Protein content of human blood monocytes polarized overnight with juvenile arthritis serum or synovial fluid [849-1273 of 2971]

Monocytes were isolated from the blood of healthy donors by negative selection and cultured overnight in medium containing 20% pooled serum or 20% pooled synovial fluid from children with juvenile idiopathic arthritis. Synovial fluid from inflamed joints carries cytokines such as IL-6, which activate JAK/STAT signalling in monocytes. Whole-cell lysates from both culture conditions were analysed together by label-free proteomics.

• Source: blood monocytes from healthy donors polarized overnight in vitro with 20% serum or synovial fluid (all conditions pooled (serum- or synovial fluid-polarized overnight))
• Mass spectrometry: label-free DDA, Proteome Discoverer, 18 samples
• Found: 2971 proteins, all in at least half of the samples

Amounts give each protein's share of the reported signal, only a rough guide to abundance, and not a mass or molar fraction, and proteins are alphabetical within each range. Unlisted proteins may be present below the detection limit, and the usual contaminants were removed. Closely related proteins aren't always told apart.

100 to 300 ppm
AAK1 [Q2M2I8]; ACP1 [P24666]; AGFG1 [P52594]; AIFM1 [O95831]; AKAP13 [Q12802]; ALDOC [P09972]; ALYREF [Q86V81]; AP2A1 [O95782]; AP2B1 [P63010]; AP2M1 [Q96CW1]; APOL1 [O14791]; ARHGAP17 [Q68EM7]; ARHGAP25 [P42331]; ARL6IP5 [O75915]; ARRB1 [P49407]; ASAH1 [Q13510]; ATOX1 [O00244]; BACC1 [Q8IXM2]; BOLA2 [Q9H3K6]; BRK1 [Q8WUW1]; BSG [P35613]; BST1 [Q10588]; CCAR1 [Q8IX12]; CCAR2 [Q8N163]; CD47 [Q08722].
CDC5L [Q99459]; CFB [P00751]; CFH [P08603]; CHMP1B [Q7LBR1]; CKAP5 [Q14008]; CLIC4 [Q9Y696]; CLTB [P09497]; CMPK1 [P30085]; COLGALT1 [Q8NBJ5]; COX6C [P09669]; CPT1A [P50416]; CPVL [Q9H3G5]; CRLF3 [Q8IUI8]; CTSH [P09668]; CYC1 [P08574]; CZIB [Q9NWV4]; DBNL [Q9UJU6]; DDT [P30046]; DDX1 [Q92499]; DDX3X [O00571]; DLST [P36957]; DOK2 [O60496]; DSP [P15924]; DUSP3 [P51452]; DYNC1I2 [Q13409].
DYNLL1 [P63167]; EIF4G2 [P78344]; ELOC [Q15369]; EMD [P50402]; ENG [P17813]; ERH [P84090]; ETHE1 [O95571]; EVI2B [P34910]; EVL [Q9UI08]; FAH [P16930]; FDPS [P14324]; FEN1 [P39748]; FKBP15 [Q5T1M5]; FKBP2 [P26885]; FLOT1 [O75955]; FLOT2 [Q14254]; FTH1 [P02794]; GARS1 [P41250]; GBP2 [P32456]; GK [P32189]; GLRX3 [O76003]; GNB1 [P62873]; GNPDA1 [P46926]; GOT2 [P00505]; GP9 [P14770].
GPD2 [P43304]; GSS [P48637]; HNMT [P50135]; HNRNPA3 [P51991]; HPCAL1 [P37235]; IL1A [P01583]; KLC1 [Q07866]; LAMP2 [P13473]; LAMTOR5 [O43504]; LGALSL [Q3ZCW2]; LPXN [O60711]; LUC7L2 [Q9Y383]; LYPLA1 [O75608]; M6PR [P20645]; MAPK1 [P28482]; MAPRE2 [Q15555]; MOB1B [Q7L9L4]; MRPL12 [P52815]; MX1 [P20591]; NAP1L4 [Q99733]; NDUFS3 [O75489]; NEDD8 [Q15843]; NIBAN1 [Q9BZQ8]; NLRC4 [Q9NPP4]; NMES1 [Q9C002].
NRGN [Q92686]; NUCKS1 [Q9H1E3]; OXSR1 [O95747]; PADI4 [Q9UM07]; PAFAH1B1 [P43034]; PCNP [Q8WW12]; PDAP1 [Q13442]; PFAS [O15067]; PFDN2 [Q9UHV9]; PHGDH [O43175]; PPA2 [Q9H2U2]; PPM1G [O15355]; PPP1R7 [Q15435]; PRKAR2A [P13861]; PRPF19 [Q9UMS4]; PSMB7 [Q99436]; PSMD13 [Q9UNM6]; PSMD3 [O43242]; PSMD4 [P55036]; PSTPIP2 [Q9H939]; PTPA [Q15257]; PTPN12 [Q05209]; PXN [P49023]; RAB11FIP1 [Q6WKZ4]; RAB1B [Q9H0U4].
RAB27A [P51159]; RAB2A [P61019]; RAB3D [O95716]; RAB8A [P61006]; RANGAP1 [P46060]; RAP1GDS1 [P52306]; RBBP4 [Q09028]; REEP5 [Q00765]; RNF213 [Q63HN8]; RP2 [O75695]; RPL13A [P40429]; RPL18A [Q02543]; RPL27A [P46776]; RPL35 [P42766]; RPS23 [P62266]; RTRAF [Q9Y224]; RUFY1 [Q96T51]; SAE1 [Q9UBE0]; SAMM50 [Q9Y512]; SCAF4 [O95104]; SCAMP2 [O15127]; SCPEP1 [Q9HB40]; SERPINB10 [P48595]; SF3A3 [Q12874]; SHMT2 [P34897].
SKP1 [P63208]; SLC25A5 [P05141]; SMC1A [Q14683]; SMC3 [Q9UQE7]; SNRNP70 [P08621]; SNRPB [P14678]; SNX1 [Q13596]; SNX6 [Q9UNH7]; SQSTM1 [Q13501]; SRC [P12931]; SRPRA [P08240]; SRSF6 [Q13247]; SSBP1 [Q04837]; STAT3 [P40763]; STING1 [Q86WV6]; STK4 [Q13043]; STT3A [P46977]; STX7 [O15400]; SUN2 [Q9UH99]; SYNGR2 [O43760]; TARDBP [Q13148]; TKFC [Q3LXA3]; TMEM109 [Q9BVC6]; TNPO1 [Q92973]; TOP1 [P11387].
TSC22D4 [Q9Y3Q8]; TUBA1A [Q71U36]; TUBB4A [P04350]; TXNL1 [O43396]; UBA2 [Q9UBT2]; UBA6 [A0AVT1]; UBE2D3 [P61077]; UBE2I [P63279]; UQCRB [P14927]; USP14 [P54578]; VARS1 [P26640]; VAV1 [P15498]; VDAC3 [Q9Y277]; VPS26A [O75436]; VPS29 [Q9UBQ0]; VPS4B [O75351]; WDR44 [Q5JSH3]; XPNPEP1 [Q9NQW7].

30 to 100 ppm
ABCE1 [P61221]; ABI1 [Q8IZP0]; ACAA1 [P09110]; ACAT2 [Q9BWD1]; ACBD3 [Q9H3P7]; ACTR1A [P61163]; AIMP1 [Q12904]; AKR1B1 [P15121]; AKR7A2 [O43488]; ALDH16A1 [Q8IZ83]; ALOX5 [P09917]; ALOX5AP [P20292]; ANXA4 [P09525]; AP1G1 [O43747]; AP1M1 [Q9BXS5]; AP3D1 [O14617]; APBB1IP [Q7Z5R6]; ARF5 [P84085].
ARPC5L [Q9BPX5]; ASRGL1 [Q7L266]; ATG7 [O95352]; ATP5MF [P56134]; ATP5MG [O75964]; ATP6V0D1 [P61421]; ATXN2L [Q8WWM7]; AZU1 [P20160]; BCLAF1 [Q9NYF8]; BROX [Q5VW32]; BTF3L4 [Q96K17]; BUB3 [O43684]; CACYBP [Q9HB71]; CASP3 [P42574]; CD9 [P21926]; CDA [P32320]; CEBPB [P17676]; CELF2 [O95319].
CHMP1A [Q9HD42]; CHMP4A [Q9BY43]; CHMP5 [Q9NZZ3]; CIAPIN1 [Q6FI81]; CNPY2 [Q9Y2B0]; COPZ1 [P61923]; CPNE1 [Q99829]; CPNE3 [O75131]; CPSF6 [Q16630]; CRIP1 [P50238]; CRTAC1 [Q9NQ79]; CRYBG1 [Q9Y4K1]; CTNNBL1 [Q8WYA6]; CTSA [P10619]; CTSC [P53634]; CYRIA [Q9H0Q0]; DDX21 [Q9NR30]; DDX46 [Q7L014].
DDX6 [P26196]; DHRS7 [Q9Y394]; DNAJA1 [P31689]; DNAJC3 [Q13217]; DOK3 [Q7L591]; ECPAS [Q5VYK3]; EEA1 [Q15075]; EHBP1L1 [Q8N3D4]; EIF1AX [P47813]; EIF3D [O15371]; EIF3H [O15372]; EIF3I [Q13347]; EIF3K [Q9UBQ5]; EIF6 [P56537]; ELMO1 [Q92556]; ENSA [O43768]; EPS15 [P42566]; ETF1 [P62495].
FAM120A [Q9NZB2]; FCN1 [O00602]; FKBP3 [Q00688]; FSCN1 [Q16658]; GGH [Q92820]; GM2A [P17900]; GNG5 [P63218]; GRIPAP1 [Q4V328]; GSPT1 [P15170]; H3-3A [P84243]; HCFC1 [P51610]; HDLBP [Q00341]; HLA-DRB1 [P01911]; HM13 [Q8TCT9]; HMGB3 [O15347]; HMGN1 [P05114]; HNRNPD [Q14103]; HSD17B11 [Q8NBQ5].
HUWE1 [Q7Z6Z7]; IGF2R [P11717]; IKBKG [Q9Y6K9]; INPP5D [Q92835]; IRF5 [Q13568]; JPT1 [Q9UK76]; KPNA4 [O00629]; LAMTOR1 [Q6IAA8]; LGALS9 [O00182]; LILRB1 [Q8NHL6]; LRRC25 [Q8N386]; LRRC47 [Q8N1G4]; LSM3 [P62310]; LSM4 [Q9Y4Z0]; LZIC [Q8WZA0]; MAGOH [P61326]; MAP2K1 [Q02750]; MARS1 [P56192].
MAVS [Q7Z434]; MESD [Q14696]; MPP1 [Q00013]; MYDGF [Q969H8]; MYL9 [P24844]; MYO9B [Q13459]; NCF4 [Q15080]; NCKAP1L [P55160]; NDRG1 [Q92597]; NDUFA4 [O00483]; NDUFAB1 [O14561]; NDUFS1 [P28331]; NDUFV2 [P19404]; NECAP2 [Q9NVZ3]; NIT2 [Q9NQR4]; NME1 [P15531]; NMT1 [P30419]; NPTN [Q9Y639].
NRDC [O43847]; NUCB2 [P80303]; OGFR [Q9NZT2]; ORM1 [P02763]; OS9 [Q13438]; PABPN1 [Q86U42]; PARVG [Q9HBI0]; PDCD5 [O14737]; PDLIM7 [Q9NR12]; PDS5B [Q9NTI5]; PFDN1 [O60925]; PFDN5 [Q99471]; PFKFB3 [Q16875]; PLCG2 [P16885]; PLPBP [O94903]; POR [P16435]; PPM1F [P49593]; PPP1R9B [Q96SB3].
PPP3CA [Q08209]; PPT1 [P50897]; PRKCB [P05771]; PSMB6 [P28072]; PSMD10 [O75832]; PSMD8 [P48556]; PSME3 [P61289]; PTK2B [Q14289]; PTPN1 [P18031]; PUF60 [Q9UHX1]; PYM1 [Q9BRP8]; QARS1 [P47897]; QKI [Q96PU8]; RAB11B [Q15907]; RAB32 [Q13637]; RAB8B [Q92930]; RAC1 [P63000]; RBM25 [P49756].
RBM4 [Q9BWF3]; RECQL [P46063]; RNASEH2A [O75792]; ROCK1 [Q13464]; RPA1 [P27694]; RPA2 [P15927]; RPL14 [P50914]; RPL21 [P46778]; RPL24 [P83731]; RPL27 [P61353]; RPL36 [Q9Y3U8]; RPL36A [P83881]; RPL38 [P63173]; RPRD1B [Q9NQG5]; RPS15 [P62841]; RPS24 [P62847]; RTN1 [Q16799]; RTN3 [O95197].
RUVBL2 [Q9Y230]; S100P [P25815]; SAFB [Q15424]; SAP18 [O00422]; SAR1A [Q9NR31]; SCARB2 [Q14108]; SDHA [P31040]; SDHB [P21912]; SELENOF [O60613]; SELENOH [Q8IZQ5]; SEPTIN6 [Q14141]; SERPINA3 [P01011]; SH3GLB1 [Q9Y371]; SIRPA [P78324]; SMARCA5 [O60264]; SNRPA [P09012]; SNX27 [Q96L92]; SNX3 [O60493].
SNX5 [Q9Y5X3]; SPN [P16150]; SPTBN1 [Q01082]; SRPRB [Q9Y5M8]; SRRM1 [Q8IYB3]; SRSF4 [Q08170]; STIM1 [Q13586]; STK39 [Q9UEW8]; STX11 [O75558]; SUCLG2 [Q96I99]; SUMF2 [Q8NBJ7]; TCEA1 [P23193]; TCIRG1 [Q13488]; TFG [Q92734]; TIMP1 [P01033]; TMED2 [Q15363]; TMED5 [Q9Y3A6]; TNFAIP2 [Q03169].
TOLLIP [Q9H0E2]; TPM1 [P09493]; TPM2 [P07951]; TRA2B [P62995]; TRIM25 [Q14258]; TSPO [P30536]; TXNDC17 [Q9BRA2]; U2AF1 [Q01081]; UBAP2L [Q14157]; UBE2K [P61086]; UBE2M [P61081]; UBXN1 [Q04323]; UPP1 [Q16831]; UQCRH [P07919]; USP7 [Q93009]; XRN2 [Q9H0D6].